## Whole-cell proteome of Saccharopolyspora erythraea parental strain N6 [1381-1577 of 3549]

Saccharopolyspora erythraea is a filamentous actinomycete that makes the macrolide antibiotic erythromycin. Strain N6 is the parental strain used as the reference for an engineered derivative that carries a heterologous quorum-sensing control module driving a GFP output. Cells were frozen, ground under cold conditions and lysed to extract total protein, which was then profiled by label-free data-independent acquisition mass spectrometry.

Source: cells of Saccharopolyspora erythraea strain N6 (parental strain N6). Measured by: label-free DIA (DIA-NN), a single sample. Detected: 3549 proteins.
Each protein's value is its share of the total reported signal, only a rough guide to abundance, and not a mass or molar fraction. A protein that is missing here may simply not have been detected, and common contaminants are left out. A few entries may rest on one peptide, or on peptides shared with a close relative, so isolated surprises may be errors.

| rank | gene name | description | abundance (ppm) |
| --- | --- | --- | --- |
| 1381 | GCM10009533_22370 | Hsp70 family protein OtherID_A4FEB4_gene_dnaK | 85 |
| 1382 | kbl | 2_amino_3_ketobutyrate coenzyme A ligase OtherID_A4FND5_gene_kbl | 84 |
| 1383 | GCM10009533_56910 | DoxX family protein OtherID_A4FNM8_gene_SACE_6484 | 84 |
| 1384 | GCM10009533_31610 | Alpha_beta hydrolase OtherID_A4FNH7_gene_SACE_6432 | 84 |
| 1385 | GCM10009533_17860 | Aldo_keto reductase OtherID_A4FB47_gene_SACE_1962 | 83 |
| 1386 | GCM10009533_06130 | GGDEF domain_containing protein OtherID_A4FI78_gene_SACE_4484 | 83 |
| 1387 | murI | Glutamate racemase OtherID_A4F910_gene_murI | 83 |
| 1388 | mtnB | Methylthioribulose_1_phosphate dehydratase | 83 |
| 1389 | GCM10009533_23870 | Secreted protein OtherID_A4FP77_gene_SACE_6686 | 83 |
| 1390 | GCM10009533_34100 | PPE domain_containing protein OtherID_A4F8P4_gene_SACE_1087 | 83 |
| 1391 | GCM10009533_63300 | AB hydrolase_1 domain_containing protein | 83 |
| 1392 | GCM10009533_24980 | Xanthine dehydrogenase family protein molybdopterin_binding subunit OtherID_A4FIL2_gene_SACE_4618 | 83 |
| 1393 | GCM10009533_53410 | SAM_dependent methyltransferase OtherID_A4FLB1_gene_SACE_5650 | 83 |
| 1394 | def_1 | Peptide deformylase OtherID_A4FM28_gene_def | 83 |
| 1395 | aceA | Isocitrate lyase OtherID_A4F9P6_gene_aceA | 83 |
| 1396 | GCM10009533_11560 | DUF4097 family beta strand repeat_containing protein OtherID_A4FER2_gene_SACE_3262 | 83 |
| 1397 | GCM10009533_49000 | GNAT family N_acetyltransferase | 82 |
| 1398 | sbcD | Nuclease SbcCD subunit D OtherID_A4F8B1_gene_sbcD | 82 |
| 1399 | GCM10009533_31690 | RNA methyltransferase | 82 |
| 1400 | GCM10009533_50320 | Secreted protein OtherID_A4FAM4_gene_SACE_1783 | 82 |
| 1401 | GCM10009533_41430 | Anti_sigma_M factor RsmA C_terminal extracellular domain_containing protein | 82 |
| 1402 | GCM10009533_25030 | M20 family metallopeptidase | 82 |
| 1403 | GCM10009533_29260 | CHAT domain_containing protein OtherID_A4FPP4_gene_SACE_6855 | 82 |
| 1404 | nrdR | Transcriptional repressor NrdR | 82 |
| 1405 | rimM | Ribosome maturation factor RimM OtherID_A4FME9_gene_rimM | 82 |
| 1406 | GCM10009533_58180 | NAD(P)_dependent oxidoreductase OtherID_A4FKN9_gene_glxR | 82 |
| 1407 | GCM10009533_47310 | FAD_dependent oxidoreductase OtherID_A4FGY7_gene_fprD | 81 |
| 1408 | GCM10009533_31340 | Allantoate amidohydrolase OtherID_A4FNF0_gene_SACE_6405 | 81 |
| 1409 | GCM10009533_31630 | Abasic site processing protein OtherID_A4FNH9_gene_SACE_6434 | 81 |
| 1410 | GCM10009533_39740 | Zinc_dependent alcohol dehydrogenase family protein OtherID_A4FH31_gene_adh | 81 |
| 1411 | cds1 | L_cysteine desulfhydrase Cds1 | 81 |
| 1412 | arcA | Arginine deiminase | 81 |
| 1413 | GCM10009533_08480 | AAA family ATPase OtherID_A4FLJ0_gene_SACE_5730 | 81 |
| 1414 | SACE_1477 | Heme chaperone HemW | 81 |
| 1415 | ruvA | Holliday junction branch migration complex subunit RuvA OtherID_A4FBA7_gene_ruvA | 81 |
| 1416 | GCM10009533_43440 | Bifunctional phosphatase PAP2_diacylglycerol kinase family protein OtherID_A4FBY3_gene_SACE_2253 | 81 |
| 1417 | dnaG | DNA primase OtherID_A4F9V3_gene_dnaG | 81 |
| 1418 | GCM10009533_13130 | MBL fold metallo_hydrolase OtherID_A4FGQ1_gene_SACE_3955 | 81 |
| 1419 | GCM10009533_25280 | FAD_binding domain_containing protein OtherID_A4FIP3_gene_ubiH | 80 |
| 1420 | sigM | RNA polymerase sigma factor SigM | 80 |
| 1421 | GCM10009533_10170 | non_specific serine_threonine protein kinase OtherID_A4FM09_gene_pkaI | 80 |
| 1422 | GCM10009533_53220 | XRE family transcriptional regulator OtherID_A4FBC2_gene_SACE_2039 | 80 |
| 1423 | GCM10009533_11060 | DegT_DnrJ_EryC1_StrS family aminotransferase OtherID_A4FEL3_gene_SACE_3213 | 80 |
| 1424 | GCM10009533_14060 | 3_hydroxyacyl_CoA dehydrogenase NAD_binding domain_containing protein OtherID_A4FGG2_gene_SACE_3866 | 80 |
| 1425 | GCM10009533_35060 | SHSP domain_containing protein OtherID_A4F628_gene_SACE_0150 | 80 |
| 1426 | ribH | 6,7_dimethyl_8_ribityllumazine synthase OtherID_A4FBK5_gene_ribH | 80 |
| 1427 | SACE_0251 | DNA polymerase III subunit gamma_tau | 80 |
| 1428 | GCM10009533_27520 | Lysophospholipid acyltransferase family protein OtherID_A4FAE5_gene_SACE_1702 | 79 |
| 1429 | GCM10009533_00540 | HTH marR_type domain_containing protein | 79 |
| 1430 | acuC | Acetoin utilization protein AcuC OtherID_A0ABN1DLU7_gene_GCM10009533_50360 | 79 |
| 1431 | GCM10009533_03800 | Trans_acting enoyl reductase family protein OtherID_A4FA13_gene_lys1 | 79 |
| 1432 | nhaA_1 | Na(+)_H(+) antiporter NhaA OtherID_A4F6L1_gene_nhaA1 | 79 |
| 1433 | GCM10009533_25720 | 2_hydroxyacid dehydrogenase OtherID_A4FK85_gene_serA | 79 |
| 1434 | GCM10009533_30030 | Dipeptide ABC transporter ATP_binding protein OtherID_A4F814_gene_SACE_0848 | 79 |
| 1435 | rlmN | Probable dual_specificity RNA methyltransferase RlmN OtherID_A4FMC5_gene_rlmN | 79 |
| 1436 | GCM10009533_39430 | FAD_dependent oxidoreductase OtherID_A4FH61_gene_aofH | 79 |
| 1437 | GCM10009533_08910 | SRPBCC family protein OtherID_A4FLN2_gene_SACE_5772 | 78 |
| 1438 | GCM10009533_68880 | Diguanylate cyclase_phosphodiesterase with PAS_PAC sensor(S) OtherID_A4F5X6_gene_SACE_0097 | 78 |
| 1439 | GCM10009533_17510 | ABC transporter permease subunit OtherID_A4FB13_gene_SACE_1927 | 78 |
| 1440 | GCM10009533_64170 | Glycine betaine ABC transporter substrate_binding protein OtherID_A4F5V9_gene_SACE_0080 | 78 |
| 1441 | GCM10009533_34380 | UvrD_helicase domain_containing protein OtherID_A4F8S0_gene_SACE_1114 | 78 |
| 1442 | GCM10009533_11050 | DegT_DnrJ_EryC1_StrS family aminotransferase | 78 |
| 1443 | GCM10009533_43770 | Helix_turn_helix transcriptional regulator OtherID_A4FBV0_gene_SACE_2220 | 78 |
| 1444 | SACE_4143 | Cytochrome P450 monooxygenase OtherID_Q5VKQ5_gene_GCM10009533_32630 | 78 |
| 1445 | GCM10009533_58260 | PPOX class F420_dependent oxidoreductase OtherID_A4FKN1_gene_SACE_5368 | 78 |
| 1446 | GCM10009533_56890 | Cell envelope_related transcriptional attenuator domain_containing protein OtherID_A4FNM6_gene_SACE_6482 | 78 |
| 1447 | GCM10009533_36090 | Aminoglycoside phosphotransferase family protein | 78 |
| 1448 | GCM10009533_14320 | Iron_sulfur cluster biosynthesis family protein OtherID_A4FGD7_gene_SACE_3841 | 78 |
| 1449 | tsaB | tRNA (Adenosine(37)_N6)_threonylcarbamoyltransferase complex dimerization subunit type 1 TsaB OtherID_A4FPB6_gene_SACE_6725 | 77 |
| 1450 | GCM10009533_18430 | Band 7 domain_containing protein OtherID_A4FG77_gene_SACE_3781 | 77 |
| 1451 | GCM10009533_71020 | SAM_dependent methyltransferase OtherID_A4FHI4_gene_SACE_4240 | 77 |
| 1452 | nudF | ADP_ribose pyrophosphatase | 77 |
| 1453 | GCM10009533_13760 | Methylenetetrahydrofolate reductase OtherID_A4FGJ1_gene_metF | 77 |
| 1454 | tsaE | tRNA threonylcarbamoyladenosine biosynthesis protein TsaE | 77 |
| 1455 | GCM10009533_66410 | non_specific serine_threonine protein kinase OtherID_A4F5S4_gene_pknA | 77 |
| 1456 | fadD36 | Acyl_CoA synthase | 77 |
| 1457 | GCM10009533_09240 | Uncharacterized protein | 77 |
| 1458 | smc | Chromosome partition protein Smc | 77 |
| 1459 | GCM10009533_38360 | MoxR family ATPase OtherID_A4F755_gene_SACE_0533 | 77 |
| 1460 | GCM10009533_05450 | TIGR03936 family radical SAM_associated protein OtherID_A4F9K2_gene_SACE_1405 | 76 |
| 1461 | trmD | tRNA (guanine_N(1)_)_methyltransferase OtherID_A4FME8_gene_trmD | 76 |
| 1462 | GCM10009533_53270 | Carbonic anhydrase | 76 |
| 1463 | sepH | Septation protein SepH OtherID_A4F7F0_gene_SACE_0629 | 76 |
| 1464 | hmgA | Homogentisate 1,2_dioxygenase OtherID_A0ABN1CBC1_gene_GCM10009533_13250 | 76 |
| 1465 | proB | Glutamate 5_kinase | 76 |
| 1466 | SACE_4147 | Secreted protein OtherID_Q5VKQ0_gene_GCM10009533_32590 | 76 |
| 1467 | GCM10009533_69270 | Membrane protein OtherID_A4FNJ6_gene_SACE_6451 | 76 |
| 1468 | GCM10009533_53290 | Replication_associated recombination protein A OtherID_A4FBC9_gene_SACE_2048 | 75 |
| 1469 | GCM10009533_00240 | ABC transporter permease OtherID_A4FMX7_gene_rbsC_2 | 75 |
| 1470 | GCM10009533_23220 | Protein kinase domain_containing protein OtherID_A4FPE0_gene_SACE_6749 | 75 |
| 1471 | GCM10009533_31560 | histidine kinase OtherID_A4FNH2_gene_SACE_6427 | 75 |
| 1472 | ispF | 2_C_methyl_D_erythritol 2,4_cyclodiphosphate synthase OtherID_A4F6W4_gene_ispF | 75 |
| 1473 | pon1 | Penicillin binding protein (Class A) OtherID_A0ABP3NGG0_gene_GCM10009533_45940 | 75 |
| 1474 | GCM10009533_55360 | Glycoside hydrolase family 13 protein OtherID_A4FN07_gene_aglA | 75 |
| 1475 | GCM10009533_30290 | N_6 DNA methylase | 75 |
| 1476 | GCM10009533_61180 | Aldo_keto reductase OtherID_A4F7E5_gene_mocA | 75 |
| 1477 | GCM10009533_64150 | ABC_type quaternary amine transporter OtherID_A4F5V7_gene_SACE_0078 | 75 |
| 1478 | SACE_2181 | MOSC domain containing protein | 75 |
| 1479 | GCM10009533_64850 | DUF4177 domain_containing protein OtherID_A4FP24_gene_SACE_6633 | 75 |
| 1480 | corA | CorA_like putative magnesium transport protein OtherID_A0ABN1CC15_gene_GCM10009533_13840 | 74 |
| 1481 | GCM10009533_60330 | Thioredoxin domain_containing protein OtherID_A4F882_gene_SACE_0923 | 74 |
| 1482 | dhaM | Phosphocarrier protein HPr OtherID_A4FMZ4_gene_SACE_6246 | 74 |
| 1483 | GCM10009533_16990 | Lactonase family protein OtherID_A4FAW3_gene_SACE_1876 | 74 |
| 1484 | cobL | Precorrin_6Y C(5,15)_methyltransferase (Decarboxylating) OtherID_A0ABP3LXJ6_gene_cbiE | 74 |
| 1485 | codA | Cytosine deaminase OtherID_A0ABN1CL41_gene_GCM10009533_20520 | 74 |
| 1486 | GCM10009533_17650 | Uncharacterized protein | 74 |
| 1487 | GCM10009533_23160 | Aldolase_citrate lyase family protein OtherID_A4FPE6_gene_SACE_6755 | 73 |
| 1488 | GCM10009533_47230 | Dipeptidase OtherID_A4FGZ5_gene_SACE_4049 | 73 |
| 1489 | GCM10009533_55380 | RNA polymerase sigma factor OtherID_A4FN05_gene_SACE_6258 | 73 |
| 1490 | GCM10009533_14050 | Thioesterase family protein OtherID_A4FGG3_gene_SACE_3867 | 73 |
| 1491 | GCM10009533_16620 | MarR family transcriptional regulator OtherID_A4FAS7_gene_SACE_1840 | 73 |
| 1492 | end | Endonuclease IV OtherID_A0ABN1DM72_gene_GCM10009533_52270 | 73 |
| 1493 | SACE_4909 | Dimethylallyltranstransferase _ geranyltranstransferase _ geranylgeranyl pyrophosphate synthetase OtherID_A0ABN1DTF9_gene_GCM10009533_57630 | 73 |
| 1494 | GCM10009533_62040 | TIR domain_containing protein OtherID_A4FF24_gene_SACE_3374 | 72 |
| 1495 | GCM10009533_49190 | MarR family transcriptional regulator OtherID_A4F6U3_gene_SACE_0419 | 72 |
| 1496 | GCM10009533_34210 | AarF_ABC1_UbiB kinase family protein OtherID_A4F8Q3_gene_SACE_1096 | 72 |
| 1497 | fabG_1 | 3_oxoacyl_ACP reductase FabG OtherID_A4FKP4_gene_fabG3 | 72 |
| 1498 | GCM10009533_28020 | Class III extradiol dioxygenase subunit B_like domain_containing protein | 72 |
| 1499 | GCM10009533_17670 | DUF985 domain_containing protein OtherID_A4FB29_gene_SACE_1943 | 72 |
| 1500 | GCM10009533_33520 | Prevent_host_death protein OtherID_A4FQU7_gene_SACE_7264 | 72 |
| 1501 | GCM10009533_03740 | TIGR02678 family protein OtherID_A4FA19_gene_SACE_1572 | 72 |
| 1502 | GCM10009533_25710 | HAD family phosphatase OtherID_A4FK86_gene_SACE_5220 | 72 |
| 1503 | GCM10009533_35690 | Uncharacterized protein | 71 |
| 1504 | murQ | N_acetylmuramic acid 6_phosphate etherase OtherID_A4F6M7_gene_murQ | 71 |
| 1505 | GCM10009533_53050 | DUF4262 domain_containing protein OtherID_A4FBA5_gene_SACE_2020 | 71 |
| 1506 | GCM10009533_63760 | Amino acid deaminase OtherID_A4FKG3_gene_SACE_5299 | 71 |
| 1507 | GCM10009533_43060 | Glycerophosphodiester phosphodiesterase OtherID_A4FC21_gene_glpQ4 | 71 |
| 1508 | panD | Aspartate 1_decarboxylase OtherID_A4F6T1_gene_panD | 71 |
| 1509 | GCM10009533_29560 | Resuscitation_promoting factor OtherID_A4F7W8_gene_SACE_0801 | 71 |
| 1510 | GCM10009533_71600 | Tripartite tricarboxylate transporter substrate binding protein OtherID_A4FKM3_gene_SACE_5360 | 71 |
| 1511 | GCM10009533_38560 | ABC transporter ATP_binding protein OtherID_A4F775_gene_SACE_0553 | 71 |
| 1512 | GCM10009533_18530 | DUF3830 family protein OtherID_A4FG67_gene_SACE_3771 | 71 |
| 1513 | SACE_1602 | DUF4326 domain_containing protein | 71 |
| 1514 | GCM10009533_31410 | ABC_type quaternary amine transporter | 71 |
| 1515 | menC | o_succinylbenzoate synthase OtherID_A4F763_gene_menC | 71 |
| 1516 | GCM10009533_11140 | L_threonylcarbamoyladenylate synthase OtherID_A4FEM1_gene_SACE_3221 | 71 |
| 1517 | GCM10009533_37860 | non_specific serine_threonine protein kinase OtherID_A4FNT9_gene_SACE_6546 | 71 |
| 1518 | GCM10009533_03280 | Uncharacterized protein | 71 |
| 1519 | GCM10009533_66840 | Cytosine permease OtherID_A4FIB9_gene_SACE_4525 | 70 |
| 1520 | GCM10009533_03490 | Uncharacterized protein | 70 |
| 1521 | GCM10009533_50980 | SnoaL_like domain_containing protein OtherID_A4F6Q7_gene_SACE_0383 | 70 |
| 1522 | GCM10009533_46340 | ABC transporter ATP_binding protein OtherID_A4FQJ0_gene_SACE_7157 | 70 |
| 1523 | GCM10009533_63910 | Beta_lactamase_related domain_containing protein OtherID_A4FKH7_gene_ampC2 | 70 |
| 1524 | GCM10009533_10450 | BPL_LPL catalytic domain_containing protein OtherID_A4FEF4_gene_SACE_3151 | 70 |
| 1525 | SACE_4139 | 6_deoxyerythronolide_B synthase OtherID_Q5VKR4_gene_pkeAIII | 70 |
| 1526 | hrcA | Heat_inducible transcription repressor HrcA | 70 |
| 1527 | GCM10009533_19650 | DNA 3_5 helicase | 70 |
| 1528 | GCM10009533_30220 | Helix_turn_helix transcriptional regulator OtherID_A4F827_gene_SACE_0864 | 70 |
| 1529 | GCM10009533_16820 | Maleylpyruvate isomerase family mycothiol_dependent enzyme OtherID_A4FAU6_gene_SACE_1859 | 70 |
| 1530 | GCM10009533_50300 | Tyrosine_protein phosphatase OtherID_A4FAM6_gene_SACE_1785 | 69 |
| 1531 | GCM10009533_01720 | PPE family protein OtherID_A4FMI0_gene_SACE_6082 | 69 |
| 1532 | GCM10009533_58240 | HTH tetR_type domain_containing protein OtherID_A4FKN3_gene_SACE_5370 | 69 |
| 1533 | GCM10009533_11070 | 1,4_dihydroxy_2_naphthoate prenyltransferase OtherID_A4FEL4_gene_SACE_3214 | 69 |
| 1534 | GCM10009533_41800 | Uncharacterized protein | 69 |
| 1535 | GCM10009533_50550 | Nucleoside hydrolase OtherID_A4F6L4_gene_SACE_0339 | 69 |
| 1536 | GCM10009533_43090 | Polyprenol monophosphomannose synthase OtherID_A4FC18_gene_SACE_2289 | 69 |
| 1537 | GCM10009533_24030 | M23 family metallopeptidase OtherID_A4FP63_gene_SACE_6672 | 69 |
| 1538 | GCM10009533_43800 | VWA domain_containing protein OtherID_A4FBU7_gene_SACE_2216 | 69 |
| 1539 | GCM10009533_69700 | Nucleoside triphosphate pyrophosphatase OtherID_A4FNQ1_gene_SACE_6507 | 69 |
| 1540 | GCM10009533_50030 | Trk system potassium uptake protein TrkA OtherID_A4FAQ2_gene_SACE_1812 | 69 |
| 1541 | GCM10009533_23860 | PIG_L family deacetylase OtherID_A4FP78_gene_SACE_6687 | 69 |
| 1542 | GCM10009533_34770 | Cytochrome P450 OtherID_A4F8V6_gene_cyp18 | 68 |
| 1543 | GCM10009533_40820 | Uncharacterized protein | 68 |
| 1544 | GCM10009533_05760 | Serine hydrolase OtherID_A4F9H0_gene_SACE_1373 | 68 |
| 1545 | GCM10009533_23490 | Alpha_beta hydrolase OtherID_A4FPB3_gene_estC | 68 |
| 1546 | GCM10009533_28170 | Sensor_like histidine kinase SenX3 | 68 |
| 1547 | GCM10009533_51050 | MDR family MFS transporter OtherID_A4F6R4_gene_SACE_0390 | 68 |
| 1548 | GCM10009533_03820 | Histidine kinase_DNA gyrase B_HSP90_like ATPase OtherID_A4FA11_gene_SACE_1564 | 68 |
| 1549 | GCM10009533_42830 | Maleylpyruvate isomerase family mycothiol_dependent enzyme OtherID_A4FQ18_gene_SACE_6981 | 68 |
| 1550 | GCM10009533_13360 | FadR_GntR family transcriptional regulator | 68 |
| 1551 | dapA | 4_hydroxy_tetrahydrodipicolinate synthase | 68 |
| 1552 | GCM10009533_05260 | ATP_dependent DNA helicase RecQ OtherID_A4F9M0_gene_SACE_1423 | 68 |
| 1553 | SACE_5641 | GntR_family transcriptional regulator OtherID_Q8KPW7_gene_GCM10009533_48500 | 68 |
| 1554 | GCM10009533_00570 | DegV family protein | 67 |
| 1555 | nnrD | ADP_dependent (S)_NAD(P)H_hydrate dehydratase | 67 |
| 1556 | ybeY | Endoribonuclease YbeY OtherID_A4F9T1_gene_ybeY | 67 |
| 1557 | GCM10009533_29590 | ABC transporter permease OtherID_A4F7X1_gene_SACE_0805 | 67 |
| 1558 | GCM10009533_33370 | Response regulator transcription factor OtherID_A4FQT2_gene_SACE_7249 | 67 |
| 1559 | GCM10009533_04510 | TIGR03943 family protein OtherID_A4F9U4_gene_SACE_1497 | 67 |
| 1560 | GCM10009533_71120 | ESX secretion_associated protein EspG OtherID_A4F716_gene_SACE_0492 | 67 |
| 1561 | GCM10009533_48950 | TetR_AcrR family transcriptional regulator OtherID_A4FD36_gene_SACE_2679 | 67 |
| 1562 | SACE_5649 | Two component signal transduction response regulator | 67 |
| 1563 | GCM10009533_07490 | GntR family transcriptional regulator OtherID_A4FHU3_gene_SACE_4349 | 67 |
| 1564 | GCM10009533_17730 | Ppx_GppA phosphatase family protein OtherID_A4FB34_gene_SACE_1948 | 66 |
| 1565 | GCM10009533_03240 | Secondary thiamine_phosphate synthase enzyme YjbQ OtherID_A4FM41_gene_SACE_5933 | 66 |
| 1566 | GCM10009533_25730 | FGGY_family carbohydrate kinase OtherID_A4FK84_gene_eryA | 66 |
| 1567 | GCM10009533_56800 | Glycosyltransferase family 1 protein OtherID_A4FNL7_gene_SACE_6473 | 66 |
| 1568 | GCM10009533_36590 | MBL fold metallo_hydrolase OtherID_A4FCF2_gene_SACE_2429 | 66 |
| 1569 | GCM10009533_16830 | 2_dehydropantoate 2_reductase OtherID_A4FAU7_gene_SACE_1860 | 66 |
| 1570 | GCM10009533_70620 | Dienelactone hydrolase family protein OtherID_A4FKL1_gene_SACE_5348 | 66 |
| 1571 | GCM10009533_35970 | Secreted protein | 66 |
| 1572 | GCM10009533_18410 | DUF3097 domain_containing protein OtherID_A4FG79_gene_SACE_3783 | 66 |
| 1573 | GCM10009533_14130 | FadR_GntR family transcriptional regulator OtherID_A4FGF5_gene_SACE_3859 | 66 |
| 1574 | GCM10009533_24670 | LysR substrate_binding domain_containing protein OtherID_A4FII1_gene_SACE_4587 | 66 |
| 1575 | GCM10009533_40230 | Immunity protein Imm1 OtherID_A4F912_gene_SACE_1211 | 66 |
| 1576 | SACE_1244 | Transcriptional regulator OtherID_Q8KQM4_gene_GCM10009533_40560 | 66 |
| 1577 | GCM10009533_67420 | DUF6779 domain_containing protein OtherID_A4F6S7_gene_SACE_0403 | 66 |